Title: Ggta1 – N-acetyllactosaminide alpha-1,3-galactosyltransferase in Mus musculus

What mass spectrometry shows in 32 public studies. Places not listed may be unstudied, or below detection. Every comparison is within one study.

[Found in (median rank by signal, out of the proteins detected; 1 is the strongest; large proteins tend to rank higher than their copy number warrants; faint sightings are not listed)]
• pancreas — no. 2400 of 7400 (2 studies, 1800 to 3100)
• liver-recruited macrophages — no. 2300 of 4600 (1 study)
• γδT17 cells — no. 3200 of 6100 (1 study)
• immortalized bone marrow-derived macrophages — no. 3500 of 5100 (1 study)
• lung fibroblasts — no. 4100 of 7100 (1 study)
• spinal cord macrophages — no. 4600 of 8400 (1 study)
• cortical astrocytes — no. 4300 of 6500 (1 study)
• hematopoietic progenitor cells — no. 4300 of 6600 (1 study)
• bone marrow-derived macrophages — no. 4300 of 6400 (4 studies, 3500 to 4900)
• NIH-3T3 cells — no. 4500 of 6800 (1 study)
• fibroblasts — no. 5000 of 7900 (1 study)
• podocytes — no. 5100 of 7400 (1 study)
• BV-2 cells — no. 5500 of 8100 (1 study)
• embryonic fibroblasts — no. 5400 of 7700 (1 study)

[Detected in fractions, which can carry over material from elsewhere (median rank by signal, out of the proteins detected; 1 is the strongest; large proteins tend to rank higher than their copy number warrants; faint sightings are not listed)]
• small intestinal epithelial cells, membranes — no. 900 of 6400 (1 study)
• reprogrammed hepatocytes, culture medium — no. 480 of 1700 (1 study)
• brain endothelial cells, culture medium — no. 600 of 2000 (1 study)
• bone marrow, membranes — no. 2000 of 8900 (1 study)

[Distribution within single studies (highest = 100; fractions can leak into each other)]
• fractions of 4T1 cells: motile vesicles 100, 2800 g pellet 33, small extracellular vesicles 17, blebbisomes 15, down to large extracellular vesicles 9

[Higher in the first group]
• GATA-2 -77 enhancer mutant vs wild type, in FACS-sorted blood progenitor cells from mice: 4x (n=3)
• CD3/CD28 activation for 24 h vs non-stimulated, empty vector, in primary CD4+ T cells from mice transduced with an empty vector: 1.6x (n=4)
• CD3/CD28 activation for 48 h vs non-stimulated, empty vector, in primary CD4+ T cells from mice transduced with an empty vector: 2.3x (n=4)
• CYLD-deficient vs wild-type, day 3 of reprogramming, in mouse embryonic fibroblasts and early iPSC colonies during reprogramming with Yamanaka factors: 1.6x (n=3)
• CYLD-deficient vs wild-type, day 4 of reprogramming, in mouse embryonic fibroblasts and early iPSC colonies during reprogramming with Yamanaka factors: 1.9x (n=3)
• bleomycin-induced fibrosis at day 28 vs healthy day 0, in lung tissue of mice: 2.1x (n=4)
• CpG vs mock, in MutuDC dendritic cell line from mouse: quantified only in CpG (n=3)

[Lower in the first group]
• LPS plus dexamethasone vs LPS alone (24 h), in bone marrow-derived macrophages differentiated in vitro with M-CSF from C57BL/6J mice: 2x (n=4)
• catalytic-mutant LSD1 (A540E/K662A) rescue vs Lsd1 knockout, in mouse CCE embryonic stem cells: 1.4x (n=4)
• poly(I:C) (10 µg/ml, 24 h) vs untrained, in macrophages differentiated in culture from mouse Hoxb8 progenitors with M-CSF: 1.7x (n=4)
• BB94 vs DMSO, in conditioned medium of cultured pancreatic cancer cells derived from KPCP mouse tumors: 1.7x (n=3)

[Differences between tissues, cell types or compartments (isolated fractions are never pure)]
• MoVes vs small EVs, in extracellular vesicles from mouse 4T1 breast cancer cells: 6.8x higher (n=3)
• MoVes vs large EVs, in extracellular vesicles from mouse 4T1 breast cancer cells: 10x higher (n=3)